# rpsJ (Small ribosomal subunit protein uS10) in Escherichia coli [P0A7R5]

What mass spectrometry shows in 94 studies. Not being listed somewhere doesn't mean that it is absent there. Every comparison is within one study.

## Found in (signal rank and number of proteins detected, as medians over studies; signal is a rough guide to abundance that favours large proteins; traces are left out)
- cultured cells (Escherichia coli with Escherichia phage hildybeyeler) | rank 12 of 2400 (1 study)
- cultured cells (Escherichia coli with Escherichia virus T7) | rank 54 of 2700 (1 study)
- cultured cells (Escherichia coli with Eggerthella lenta) | rank 48 of 1300 (1 study)
- biofilm | rank 64 of 2100 (2 studies, 41 to 87)
- cultured cells (Escherichia coli with Piromyces finnis) | rank 61 of 1600 (1 study)
- cultured cells | rank 65 of 1600 (73 studies, middle half 35 to 100)
- adhered cells | rank 65 of 1000 (1 study)
- SNU-C5 cells (Homo sapiens with Escherichia coli) | rank 4100 of 9100 (1 study)

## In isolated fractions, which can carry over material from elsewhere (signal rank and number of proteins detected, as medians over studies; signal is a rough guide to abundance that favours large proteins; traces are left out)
- cultured cells, 30S ribosomal particles | rank 9 of 1000 (1 study)
- cultured cells, Tris/SDS-soluble fraction | rank 11 of 650 (1 study)
- cultured cells, Tris/Triton X-100-soluble fraction | rank 16 of 820 (1 study)
- cultured cells, insoluble fraction | rank 26 of 1500 (4 studies, 9 to 88)
- cultured cells, biomineralized gold nanoparticles | rank 11 of 230 (1 study)
- cultured cells, ribosomes | rank 18 of 460 (2 studies, 16 to 19)
- cultured cells, soluble high molecular weight fraction | rank 35 of 1800 (1 study)
- cultured cells, soluble fraction | rank 50 of 2100 (1 study)
- cultured cells, 20S particles | rank 39 of 1100 (1 study)
- cultured cells, 40S particles | rank 37 of 1000 (1 study)
- cultured cells, 50S ribosomal particles | rank 36 of 860 (1 study)
- cultured cells, membrane vesicles, gradient fraction 11 | rank 54 of 1900 (1 study)
- cultured cells, membrane vesicles, gradient fraction 10 | rank 45 of 1100 (1 study)
- cultured cells, membrane vesicles, gradient fraction 8 | rank 64 of 2000 (1 study)
- cultured cells, inclusion bodies | rank 51 of 1100 (1 study)
- cultured cells, membrane vesicles, gradient fraction 7 | rank 69 of 2000 (1 study)
- cultured cells, membrane vesicles, gradient fraction 6 | rank 69 of 2000 (1 study)
- cultured cells, membrane vesicles | rank 64 of 1500 (1 study)
- cultured cells, membranes | rank 69 of 1600 (2 studies, 41 to 97)
- cultured cells, membrane vesicles, gradient fraction 5 | rank 88 of 2000 (1 study)
- cultured cells, Tris-soluble fraction | rank 65 of 830 (1 study)
- cultured cells, membrane vesicles, gradient fraction 4 | rank 100 of 2000 (1 study)
- cultured cells, extracellular vesicles | rank 72 of 660 (2 studies, 44 to 100)
- cultured cells, 50S ribosomal subunits | rank 71 of 560 (1 study)
- cultured cells, membrane vesicles, gradient fraction 3 | rank 120 of 1600 (1 study)
- colony biofilm, outer membrane and extracellular matrix | rank 91 of 610 (1 study)
- cultured cells, outer membrane vesicles | rank 64 of 210 (1 study)
- cultured cells, OOPS interphase | rank 150 of 1100 (1 study)

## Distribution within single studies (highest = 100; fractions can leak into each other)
- fractions of cultured cells: Tris/Triton X-100-soluble fraction 100, Tris/SDS-soluble fraction 71, Tris-soluble fraction 19

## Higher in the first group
- Escherichia coli K-12 cells growing in LB | 90 min outgrowth vs stationary phase (0 min) | 3.9x (n=2)
- human SNU-C5 colorectal cancer cells | EPEC-0 infection (2 h) vs uninfected | 19x (n=2)
- human SNU-C5 colorectal cancer cells | EPEC-1 infection (2 h) vs uninfected | 100x (n=2)
- human SNU-C5 colorectal cancer cells | EPEC-2 infection (2 h) vs uninfected | 79x (n=2)
- human SNU-C5 colorectal cancer cells | EPEC-1 TirAA infection (2 h) vs uninfected | 130x (n=2)

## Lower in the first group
- Escherichia coli K-12 cells | norvaline added vs no addition, editing-deficient IleRS | 2.1x (n=4)
- 20S particles from sucrose gradients of Escherichia coli K-12 cells vs 30S ribosomal particles from sucrose gradients of Escherichia coli K-12 cells | 20S particles vs 30S particles, both in rneΔMTS strain | 11x (n=3)
- Escherichia coli K-12 DH5α cells grown in M9LB medium | early stationary phase vs exponential phase | 1.4x (n=3)
- OOPS interphase (protein-RNA adducts) from UV-cross-linked Escherichia coli K-12 DH5α cells grown in M9LB medium | exponential phase vs lag phase | 1.5x (n=3)
- OOPS interphase (protein-RNA adducts) from UV-cross-linked Escherichia coli cells | RNase digestion vs no RNase | 2x (n=4)
- formatotrophic engineered Escherichia coli strains carrying a mevalonate pathway plasmid, grown on formate and glucose | K4M-derived strains (cnFDH) vs K4e parent (psFDH), during mevalonate production | 1.5x (n=4)
- engineered formatotrophic Escherichia coli K4 strains carrying the mevalonate pathway plasmid | K4M* strain vs K4e parental strain, during mevalonate production | 1.5x (n=4)
- engineered formatotrophic Escherichia coli K4 strains carrying the mevalonate pathway plasmid | evolved K4Me2 vs K4e parental strain, during mevalonate production | 1.5x (n=4)

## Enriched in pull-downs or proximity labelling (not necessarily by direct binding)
- anti-FLAG pull-downs from formaldehyde-crosslinked Escherichia coli MG1655 cultures | RpoC-3xFLAG pull-down vs no-FLAG control pull-down | 2.5x (n=3)
- photoaffinity probe streptavidin pull-downs from Escherichia coli K-12 lysate | phosphohistidine analog probe pull-down vs methyl control probe pull-down | 3.5x (n=3)

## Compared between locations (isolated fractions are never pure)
- Escherichia coli K-12 MG1655 cells grown in LB to early stationary phase | Tris/Triton X-100-soluble fraction vs Tris-soluble fraction | 7.7x higher (n=3)
- Escherichia coli K-12 MG1655 cells grown in LB to early stationary phase | Tris/SDS-soluble fraction vs Tris-soluble fraction | 3.7x higher (n=3)
- Escherichia coli cultured cells | outer membrane vesicles vs parent whole bacteria | 4.3x higher (n=3)